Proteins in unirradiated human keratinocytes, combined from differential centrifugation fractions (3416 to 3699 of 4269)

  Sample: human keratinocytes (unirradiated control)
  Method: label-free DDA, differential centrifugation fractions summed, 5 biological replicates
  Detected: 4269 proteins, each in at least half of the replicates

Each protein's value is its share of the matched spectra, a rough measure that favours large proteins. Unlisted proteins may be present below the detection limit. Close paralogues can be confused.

{"Gene": "RIN2", "Amount (ppm)": 15, "Detected in": "5/5"}
{"Gene": "GTF2B", "Amount (ppm)": 15, "Detected in": "5/5"}
{"Gene": "UROD", "Amount (ppm)": 15, "Detected in": "5/5"}
{"Gene": "LSM1", "Amount (ppm)": 15, "Detected in": "5/5"}
{"Gene": "ZNF638", "Amount (ppm)": 15, "Detected in": "4/5"}
{"Gene": "SMARCAL1", "Amount (ppm)": 15, "Detected in": "4/5"}
{"Gene": "OTUD7B", "Amount (ppm)": 15, "Detected in": "4/5"}
{"Gene": "GINS4", "Amount (ppm)": 15, "Detected in": "5/5"}
{"Gene": "PAK1IP1", "Amount (ppm)": 15, "Detected in": "5/5"}
{"Gene": "RBM33", "Amount (ppm)": 15, "Detected in": "4/5"}
{"Gene": "SYMPK", "Amount (ppm)": 15, "Detected in": "4/5"}
{"Gene": "SARS2", "Amount (ppm)": 15, "Detected in": "4/5"}
{"Gene": "PC", "Amount (ppm)": 15, "Detected in": "5/5"}
{"Gene": "EHMT2", "Amount (ppm)": 15, "Detected in": "5/5"}
{"Gene": "NUP160", "Amount (ppm)": 15, "Detected in": "4/5"}
{"Gene": "ELF3", "Amount (ppm)": 15, "Detected in": "3/5"}
{"Gene": "PIP4K2B", "Amount (ppm)": 14, "Detected in": "5/5"}
{"Gene": "SP100", "Amount (ppm)": 14, "Detected in": "4/5"}
{"Gene": "ANKRD22", "Amount (ppm)": 14, "Detected in": "3/5"}
{"Gene": "SMG9", "Amount (ppm)": 14, "Detected in": "5/5"}
{"Gene": "CEP41", "Amount (ppm)": 14, "Detected in": "5/5"}
{"Gene": "RNF40", "Amount (ppm)": 14, "Detected in": "4/5"}
{"Gene": "UCK2/UCK1", "Amount (ppm)": 14, "Detected in": "4/5"}
{"Gene": "NACC1", "Amount (ppm)": 14, "Detected in": "5/5"}
{"Gene": "LTV1", "Amount (ppm)": 14, "Detected in": "5/5"}
{"Gene": "PALM2AKAP2", "Amount (ppm)": 14, "Detected in": "4/5"}
{"Gene": "CACTIN", "Amount (ppm)": 14, "Detected in": "4/5"}
{"Gene": "CRTAP", "Amount (ppm)": 14, "Detected in": "3/5"}
{"Gene": "HMGCS1", "Amount (ppm)": 14, "Detected in": "3/5"}
{"Gene": "NR3C1", "Amount (ppm)": 14, "Detected in": "3/5"}
{"Gene": "WDR75", "Amount (ppm)": 14, "Detected in": "5/5"}
{"Gene": "TUBGCP4", "Amount (ppm)": 14, "Detected in": "4/5"}
{"Gene": "OCC1", "Amount (ppm)": 14, "Detected in": "3/5"}
{"Gene": "RABGGTA", "Amount (ppm)": 14, "Detected in": "4/5"}
{"Gene": "SDF4", "Amount (ppm)": 14, "Detected in": "4/5"}
{"Gene": "FN3KRP", "Amount (ppm)": 14, "Detected in": "5/5"}
{"Gene": "WASHC4", "Amount (ppm)": 14, "Detected in": "5/5"}
{"Gene": "SMARCB1", "Amount (ppm)": 14, "Detected in": "5/5"}
{"Gene": "ARFIP2", "Amount (ppm)": 14, "Detected in": "5/5"}
{"Gene": "ATG16L1", "Amount (ppm)": 14, "Detected in": "5/5"}
{"Gene": "TIA1", "Amount (ppm)": 14, "Detected in": "5/5"}
{"Gene": "GEMIN4", "Amount (ppm)": 14, "Detected in": "4/5"}
{"Gene": "DIMT1", "Amount (ppm)": 14, "Detected in": "5/5"}
{"Gene": "GGH", "Amount (ppm)": 14, "Detected in": "5/5"}
{"Gene": "FBXL18", "Amount (ppm)": 14, "Detected in": "5/5"}
{"Gene": "ABCB7", "Amount (ppm)": 14, "Detected in": "5/5"}
{"Gene": "RAB34", "Amount (ppm)": 14, "Detected in": "5/5"}
{"Gene": "ACTR1B", "Amount (ppm)": 14, "Detected in": "5/5"}
{"Gene": "HGH1", "Amount (ppm)": 14, "Detected in": "5/5"}
{"Gene": "RGPD3/RGPD1/RGPD2/…", "Amount (ppm)": 14, "Detected in": "5/5"}
{"Gene": "MST1R", "Amount (ppm)": 14, "Detected in": "5/5"}
{"Gene": "XPOT", "Amount (ppm)": 14, "Detected in": "5/5"}
{"Gene": "ACADS", "Amount (ppm)": 14, "Detected in": "3/5"}
{"Gene": "URI1", "Amount (ppm)": 14, "Detected in": "5/5"}
{"Gene": "MED12", "Amount (ppm)": 14, "Detected in": "4/5"}
{"Gene": "PIP5K1A", "Amount (ppm)": 14, "Detected in": "5/5"}
{"Gene": "CASP8", "Amount (ppm)": 14, "Detected in": "4/5"}
{"Gene": "DNAAF10", "Amount (ppm)": 14, "Detected in": "5/5"}
{"Gene": "NKRF", "Amount (ppm)": 14, "Detected in": "4/5"}
{"Gene": "MTIF3", "Amount (ppm)": 13, "Detected in": "3/5"}
{"Gene": "ACTBL2", "Amount (ppm)": 13, "Detected in": "5/5"}
{"Gene": "MT-ND5", "Amount (ppm)": 13, "Detected in": "3/5"}
{"Gene": "RBMS1/RBMS3", "Amount (ppm)": 13, "Detected in": "5/5"}
{"Gene": "PFKFB2/PFKFB1/PFKFB4", "Amount (ppm)": 13, "Detected in": "4/5"}
{"Gene": "NUDT19", "Amount (ppm)": 13, "Detected in": "4/5"}
{"Gene": "HOOK3", "Amount (ppm)": 13, "Detected in": "5/5"}
{"Gene": "WDR4", "Amount (ppm)": 13, "Detected in": "5/5"}
{"Gene": "SRGAP2/SRGAP2C/SRGAP2B", "Amount (ppm)": 13, "Detected in": "5/5"}
{"Gene": "IFT25", "Amount (ppm)": 13, "Detected in": "4/5"}
{"Gene": "NUDT4", "Amount (ppm)": 13, "Detected in": "4/5"}
{"Gene": "TUBGCP6", "Amount (ppm)": 13, "Detected in": "4/5"}
{"Gene": "CHRAC1", "Amount (ppm)": 13, "Detected in": "4/5"}
{"Gene": "TOM1", "Amount (ppm)": 13, "Detected in": "4/5"}
{"Gene": "TBK1", "Amount (ppm)": 13, "Detected in": "5/5"}
{"Gene": "PPP6R3", "Amount (ppm)": 13, "Detected in": "4/5"}
{"Gene": "PDPR", "Amount (ppm)": 13, "Detected in": "4/5"}
{"Gene": "HEBP2", "Amount (ppm)": 13, "Detected in": "4/5"}
{"Gene": "UBL5", "Amount (ppm)": 13, "Detected in": "5/5"}
{"Gene": "DAGLB", "Amount (ppm)": 13, "Detected in": "5/5"}
{"Gene": "DNAH8", "Amount (ppm)": 13, "Detected in": "5/5"}
{"Gene": "WDR55", "Amount (ppm)": 13, "Detected in": "5/5"}
{"Gene": "CCDC102A", "Amount (ppm)": 13, "Detected in": "5/5"}
{"Gene": "GORASP1", "Amount (ppm)": 13, "Detected in": "5/5"}
{"Gene": "NF2", "Amount (ppm)": 13, "Detected in": "5/5"}
{"Gene": "RPL7L1", "Amount (ppm)": 13, "Detected in": "5/5"}
{"Gene": "WDR46", "Amount (ppm)": 13, "Detected in": "5/5"}
{"Gene": "CMIP", "Amount (ppm)": 13, "Detected in": "4/5"}
{"Gene": "CDK11B/CDK11A", "Amount (ppm)": 13, "Detected in": "4/5"}
{"Gene": "SRXN1", "Amount (ppm)": 13, "Detected in": "5/5"}
{"Gene": "LMF2", "Amount (ppm)": 13, "Detected in": "4/5"}
{"Gene": "NEMF", "Amount (ppm)": 13, "Detected in": "5/5"}
{"Gene": "FLYWCH1/FLYWCH2", "Amount (ppm)": 13, "Detected in": "5/5"}
{"Gene": "PTPMT1", "Amount (ppm)": 13, "Detected in": "5/5"}
{"Gene": "TDRD3", "Amount (ppm)": 13, "Detected in": "4/5"}
{"Gene": "GGCX", "Amount (ppm)": 13, "Detected in": "5/5"}
{"Gene": "PADI1/PADI3", "Amount (ppm)": 13, "Detected in": "3/5"}
{"Gene": "UTP6", "Amount (ppm)": 13, "Detected in": "4/5"}
{"Gene": "APLP2", "Amount (ppm)": 13, "Detected in": "4/5"}
{"Gene": "TRAPPC5", "Amount (ppm)": 13, "Detected in": "5/5"}
{"Gene": "RNF7", "Amount (ppm)": 13, "Detected in": "4/5"}
{"Gene": "RNF113A", "Amount (ppm)": 13, "Detected in": "4/5"}
{"Gene": "LDLR", "Amount (ppm)": 13, "Detected in": "3/5"}
{"Gene": "CDK2", "Amount (ppm)": 13, "Detected in": "3/5"}
{"Gene": "RALGAPB", "Amount (ppm)": 13, "Detected in": "4/5"}
{"Gene": "ENY2", "Amount (ppm)": 13, "Detected in": "4/5"}
{"Gene": "LSM4", "Amount (ppm)": 13, "Detected in": "4/5"}
{"Gene": "TNRC6B", "Amount (ppm)": 13, "Detected in": "5/5"}
{"Gene": "NADSYN1", "Amount (ppm)": 13, "Detected in": "5/5"}
{"Gene": "C15orf40", "Amount (ppm)": 13, "Detected in": "5/5"}
{"Gene": "FLAD1", "Amount (ppm)": 13, "Detected in": "5/5"}
{"Gene": "MAN2A1", "Amount (ppm)": 13, "Detected in": "5/5"}
{"Gene": "TRIR", "Amount (ppm)": 13, "Detected in": "4/5"}
{"Gene": "PTPRF", "Amount (ppm)": 13, "Detected in": "4/5"}
{"Gene": "CWC25", "Amount (ppm)": 13, "Detected in": "5/5"}
{"Gene": "ANAPC1", "Amount (ppm)": 13, "Detected in": "4/5"}
{"Gene": "CDC20", "Amount (ppm)": 12, "Detected in": "3/5"}
{"Gene": "RB1", "Amount (ppm)": 12, "Detected in": "3/5"}
{"Gene": "RACGAP1", "Amount (ppm)": 12, "Detected in": "3/5"}
{"Gene": "PREPL", "Amount (ppm)": 12, "Detected in": "4/5"}
{"Gene": "UBR7", "Amount (ppm)": 12, "Detected in": "4/5"}
{"Gene": "PRKAR1B", "Amount (ppm)": 12, "Detected in": "4/5"}
{"Gene": "HPF1", "Amount (ppm)": 12, "Detected in": "5/5"}
{"Gene": "GNPAT", "Amount (ppm)": 12, "Detected in": "4/5"}
{"Gene": "SNX4", "Amount (ppm)": 12, "Detected in": "5/5"}
{"Gene": "RPIA", "Amount (ppm)": 12, "Detected in": "5/5"}
{"Gene": "SMAD4", "Amount (ppm)": 12, "Detected in": "4/5"}
{"Gene": "METTL2B/METTL2A", "Amount (ppm)": 12, "Detected in": "4/5"}
{"Gene": "OTUD6B", "Amount (ppm)": 12, "Detected in": "5/5"}
{"Gene": "BCAP29", "Amount (ppm)": 12, "Detected in": "3/5"}
{"Gene": "ID1", "Amount (ppm)": 12, "Detected in": "5/5"}
{"Gene": "RBMS2", "Amount (ppm)": 12, "Detected in": "4/5"}
{"Gene": "EPHX1", "Amount (ppm)": 12, "Detected in": "3/5"}
{"Gene": "TTC38", "Amount (ppm)": 12, "Detected in": "5/5"}
{"Gene": "TOE1", "Amount (ppm)": 12, "Detected in": "4/5"}
{"Gene": "NOL10", "Amount (ppm)": 12, "Detected in": "4/5"}
{"Gene": "PNPLA6", "Amount (ppm)": 12, "Detected in": "4/5"}
{"Gene": "CTDSPL", "Amount (ppm)": 12, "Detected in": "5/5"}
{"Gene": "FAM114A1", "Amount (ppm)": 12, "Detected in": "5/5"}
{"Gene": "CASP4/CASP5/CASP12", "Amount (ppm)": 12, "Detected in": "4/5"}
{"Gene": "IBA57", "Amount (ppm)": 12, "Detected in": "5/5"}
{"Gene": "CLCC1", "Amount (ppm)": 12, "Detected in": "5/5"}
{"Gene": "TRIM21", "Amount (ppm)": 12, "Detected in": "4/5"}
{"Gene": "PPP4R1", "Amount (ppm)": 12, "Detected in": "4/5"}
{"Gene": "ZNF830", "Amount (ppm)": 12, "Detected in": "3/5"}
{"Gene": "GPHN", "Amount (ppm)": 12, "Detected in": "5/5"}
{"Gene": "ISOC1", "Amount (ppm)": 12, "Detected in": "5/5"}
{"Gene": "KRI1", "Amount (ppm)": 12, "Detected in": "4/5"}
{"Gene": "TSPAN13/TSPAN31", "Amount (ppm)": 12, "Detected in": "5/5"}
{"Gene": "TBC1D24", "Amount (ppm)": 12, "Detected in": "4/5"}
{"Gene": "SEL1L", "Amount (ppm)": 12, "Detected in": "5/5"}
{"Gene": "SLC28A1", "Amount (ppm)": 12, "Detected in": "4/5"}
{"Gene": "CTSZ", "Amount (ppm)": 12, "Detected in": "5/5"}
{"Gene": "HSDL1", "Amount (ppm)": 12, "Detected in": "4/5"}
{"Gene": "LAMA3", "Amount (ppm)": 12, "Detected in": "4/5"}
{"Gene": "IFT74", "Amount (ppm)": 12, "Detected in": "4/5"}
{"Gene": "PPCS", "Amount (ppm)": 12, "Detected in": "5/5"}
{"Gene": "TRIM22", "Amount (ppm)": 12, "Detected in": "4/5"}
{"Gene": "TMA16", "Amount (ppm)": 12, "Detected in": "4/5"}
{"Gene": "C2orf49", "Amount (ppm)": 12, "Detected in": "4/5"}
{"Gene": "CDC40", "Amount (ppm)": 12, "Detected in": "4/5"}
{"Gene": "PRCC", "Amount (ppm)": 12, "Detected in": "5/5"}
{"Gene": "INSRR", "Amount (ppm)": 12, "Detected in": "5/5"}
{"Gene": "ACAD10", "Amount (ppm)": 12, "Detected in": "5/5"}
{"Gene": "TRAF6", "Amount (ppm)": 12, "Detected in": "5/5"}
{"Gene": "NSA2", "Amount (ppm)": 12, "Detected in": "4/5"}
{"Gene": "DHRS11", "Amount (ppm)": 12, "Detected in": "4/5"}
{"Gene": "TBC1D22A", "Amount (ppm)": 12, "Detected in": "4/5"}
{"Gene": "TERF2", "Amount (ppm)": 12, "Detected in": "4/5"}
{"Gene": "OS9", "Amount (ppm)": 12, "Detected in": "4/5"}
{"Gene": "MIOS", "Amount (ppm)": 12, "Detected in": "4/5"}
{"Gene": "CENPB", "Amount (ppm)": 12, "Detected in": "5/5"}
{"Gene": "STARD5", "Amount (ppm)": 12, "Detected in": "4/5"}
{"Gene": "FYB1", "Amount (ppm)": 12, "Detected in": "5/5"}
{"Gene": "LUC7L", "Amount (ppm)": 12, "Detected in": "5/5"}
{"Gene": "GALK2", "Amount (ppm)": 12, "Detected in": "5/5"}
{"Gene": "DDAH2", "Amount (ppm)": 12, "Detected in": "3/5"}
{"Gene": "PRODH", "Amount (ppm)": 12, "Detected in": "3/5"}
{"Gene": "AKT1S1", "Amount (ppm)": 12, "Detected in": "5/5"}
{"Gene": "ASB9", "Amount (ppm)": 12, "Detected in": "5/5"}
{"Gene": "MGAT4B", "Amount (ppm)": 12, "Detected in": "5/5"}
{"Gene": "METTL26", "Amount (ppm)": 12, "Detected in": "5/5"}
{"Gene": "DCTN3", "Amount (ppm)": 11, "Detected in": "5/5"}
{"Gene": "ATF1", "Amount (ppm)": 11, "Detected in": "5/5"}
{"Gene": "IFIT5", "Amount (ppm)": 11, "Detected in": "5/5"}
{"Gene": "PTAR1", "Amount (ppm)": 11, "Detected in": "5/5"}
{"Gene": "UBE2L5/UBE2L3", "Amount (ppm)": 11, "Detected in": "5/5"}
{"Gene": "METTL13", "Amount (ppm)": 11, "Detected in": "5/5"}
{"Gene": "NLRX1", "Amount (ppm)": 11, "Detected in": "3/5"}
{"Gene": "VPS25", "Amount (ppm)": 11, "Detected in": "5/5"}
{"Gene": "KDM2A", "Amount (ppm)": 11, "Detected in": "5/5"}
{"Gene": "PSMG3", "Amount (ppm)": 11, "Detected in": "5/5"}
{"Gene": "RBBP5", "Amount (ppm)": 11, "Detected in": "5/5"}
{"Gene": "MSI2", "Amount (ppm)": 11, "Detected in": "4/5"}
{"Gene": "LEO1", "Amount (ppm)": 11, "Detected in": "5/5"}
{"Gene": "MRPS10", "Amount (ppm)": 11, "Detected in": "5/5"}
{"Gene": "MTPAP", "Amount (ppm)": 11, "Detected in": "5/5"}
{"Gene": "ARGLU1", "Amount (ppm)": 11, "Detected in": "4/5"}
{"Gene": "RAF1/ARAF", "Amount (ppm)": 11, "Detected in": "5/5"}
{"Gene": "SBF1", "Amount (ppm)": 11, "Detected in": "4/5"}
{"Gene": "NENF", "Amount (ppm)": 11, "Detected in": "5/5"}
{"Gene": "RHBDF2", "Amount (ppm)": 11, "Detected in": "4/5"}
{"Gene": "HDHD2", "Amount (ppm)": 11, "Detected in": "5/5"}
{"Gene": "ESRP2", "Amount (ppm)": 11, "Detected in": "5/5"}
{"Gene": "POLR2K", "Amount (ppm)": 11, "Detected in": "5/5"}
{"Gene": "DHX8", "Amount (ppm)": 11, "Detected in": "5/5"}
{"Gene": "CENPF", "Amount (ppm)": 11, "Detected in": "4/5"}
{"Gene": "ZBTB7A", "Amount (ppm)": 11, "Detected in": "5/5"}
{"Gene": "ORC3", "Amount (ppm)": 11, "Detected in": "5/5"}
{"Gene": "SHPK", "Amount (ppm)": 11, "Detected in": "4/5"}
{"Gene": "CCNT1", "Amount (ppm)": 11, "Detected in": "5/5"}
{"Gene": "POLR1E", "Amount (ppm)": 11, "Detected in": "4/5"}
{"Gene": "MET", "Amount (ppm)": 11, "Detected in": "4/5"}
{"Gene": "MAP4K5", "Amount (ppm)": 11, "Detected in": "4/5"}
{"Gene": "KDM1A", "Amount (ppm)": 11, "Detected in": "3/5"}
{"Gene": "KLC2", "Amount (ppm)": 10, "Detected in": "3/5"}
{"Gene": "TTK", "Amount (ppm)": 10, "Detected in": "3/5"}
{"Gene": "TTI1", "Amount (ppm)": 10, "Detected in": "3/5"}
{"Gene": "RHOD", "Amount (ppm)": 10, "Detected in": "3/5"}
{"Gene": "LIG1", "Amount (ppm)": 10, "Detected in": "3/5"}
{"Gene": "HELLS", "Amount (ppm)": 10, "Detected in": "3/5"}
{"Gene": "CSTB", "Amount (ppm)": 10, "Detected in": "5/5"}
{"Gene": "GINS3", "Amount (ppm)": 10, "Detected in": "4/5"}
{"Gene": "RPAP1", "Amount (ppm)": 10, "Detected in": "4/5"}
{"Gene": "TUBB2B", "Amount (ppm)": 10, "Detected in": "5/5"}
{"Gene": "HEATR3", "Amount (ppm)": 10, "Detected in": "4/5"}
{"Gene": "IKBIP", "Amount (ppm)": 10, "Detected in": "4/5"}
{"Gene": "GNB1L", "Amount (ppm)": 10, "Detected in": "5/5"}
{"Gene": "KIF1B", "Amount (ppm)": 10, "Detected in": "4/5"}
{"Gene": "DLG5", "Amount (ppm)": 10, "Detected in": "4/5"}
{"Gene": "JTB", "Amount (ppm)": 10, "Detected in": "5/5"}
{"Gene": "RTCA", "Amount (ppm)": 10, "Detected in": "5/5"}
{"Gene": "PMP2/FABP4", "Amount (ppm)": 10, "Detected in": "4/5"}
{"Gene": "ELP3", "Amount (ppm)": 10, "Detected in": "5/5"}
{"Gene": "RWDD1", "Amount (ppm)": 10, "Detected in": "5/5"}
{"Gene": "GMPPA", "Amount (ppm)": 10, "Detected in": "5/5"}
{"Gene": "TVP23C/TVP23B", "Amount (ppm)": 10, "Detected in": "4/5"}
{"Gene": "PTRHD1", "Amount (ppm)": 10, "Detected in": "4/5"}
{"Gene": "MTHFS", "Amount (ppm)": 10, "Detected in": "5/5"}
{"Gene": "NEDD4L", "Amount (ppm)": 10, "Detected in": "4/5"}
{"Gene": "RNASET2", "Amount (ppm)": 10, "Detected in": "4/5"}
{"Gene": "PEF1", "Amount (ppm)": 10, "Detected in": "5/5"}
{"Gene": "DHPS", "Amount (ppm)": 10, "Detected in": "4/5"}
{"Gene": "PSMG2", "Amount (ppm)": 10, "Detected in": "5/5"}
{"Gene": "STK11IP", "Amount (ppm)": 10, "Detected in": "4/5"}
{"Gene": "COQ3", "Amount (ppm)": 10, "Detected in": "3/5"}
{"Gene": "PLEKHA6", "Amount (ppm)": 10, "Detected in": "3/5"}
{"Gene": "KNOP1", "Amount (ppm)": 10, "Detected in": "5/5"}
{"Gene": "SREK1", "Amount (ppm)": 10, "Detected in": "4/5"}
{"Gene": "SLMAP", "Amount (ppm)": 10, "Detected in": "4/5"}
{"Gene": "ARHGEF35/ARHGEF5", "Amount (ppm)": 10, "Detected in": "5/5"}
{"Gene": "ITSN1", "Amount (ppm)": 10, "Detected in": "4/5"}
{"Gene": "MED14", "Amount (ppm)": 10, "Detected in": "4/5"}
{"Gene": "MRPL58", "Amount (ppm)": 10, "Detected in": "5/5"}
{"Gene": "ACADSB", "Amount (ppm)": 10, "Detected in": "3/5"}
{"Gene": "WDR44", "Amount (ppm)": 10, "Detected in": "4/5"}
{"Gene": "DPY19L1/DPY19L2", "Amount (ppm)": 10, "Detected in": "4/5"}
{"Gene": "RAB5B", "Amount (ppm)": 10, "Detected in": "3/5"}
{"Gene": "SEC14L2", "Amount (ppm)": 10, "Detected in": "4/5"}
{"Gene": "ARHGEF40", "Amount (ppm)": 10, "Detected in": "4/5"}
{"Gene": "TRIP12", "Amount (ppm)": 10, "Detected in": "4/5"}
{"Gene": "ASCC1", "Amount (ppm)": 10, "Detected in": "4/5"}
{"Gene": "RIDA", "Amount (ppm)": 10, "Detected in": "5/5"}
{"Gene": "TRMT1", "Amount (ppm)": 10, "Detected in": "5/5"}
{"Gene": "NOMO1", "Amount (ppm)": 10, "Detected in": "4/5"}
{"Gene": "DBI", "Amount (ppm)": 10, "Detected in": "4/5"}
{"Gene": "DPP7", "Amount (ppm)": 10, "Detected in": "3/5"}
{"Gene": "PDIA5", "Amount (ppm)": 10, "Detected in": "4/5"}
{"Gene": "METTL1", "Amount (ppm)": 10, "Detected in": "4/5"}
{"Gene": "WRAP53", "Amount (ppm)": 9.9, "Detected in": "4/5"}
{"Gene": "HTT", "Amount (ppm)": 9.9, "Detected in": "5/5"}
{"Gene": "NOP53", "Amount (ppm)": 9.9, "Detected in": "5/5"}
{"Gene": "DHX57", "Amount (ppm)": 9.9, "Detected in": "5/5"}
{"Gene": "NUDT3", "Amount (ppm)": 9.9, "Detected in": "5/5"}
{"Gene": "UFSP2", "Amount (ppm)": 9.9, "Detected in": "5/5"}
{"Gene": "FAM120C", "Amount (ppm)": 9.9, "Detected in": "5/5"}
{"Gene": "AGAP3", "Amount (ppm)": 9.9, "Detected in": "4/5"}
{"Gene": "CFAP20", "Amount (ppm)": 9.9, "Detected in": "4/5"}
{"Gene": "GOLPH3L", "Amount (ppm)": 9.9, "Detected in": "5/5"}
{"Gene": "ARHGAP35", "Amount (ppm)": 9.9, "Detected in": "5/5"}
{"Gene": "COBL", "Amount (ppm)": 9.8, "Detected in": "5/5"}
{"Gene": "ORC1", "Amount (ppm)": 9.8, "Detected in": "4/5"}
{"Gene": "RABGGTB", "Amount (ppm)": 9.8, "Detected in": "5/5"}
{"Gene": "SPCS3", "Amount (ppm)": 9.8, "Detected in": "5/5"}
{"Gene": "AGFG2", "Amount (ppm)": 9.8, "Detected in": "4/5"}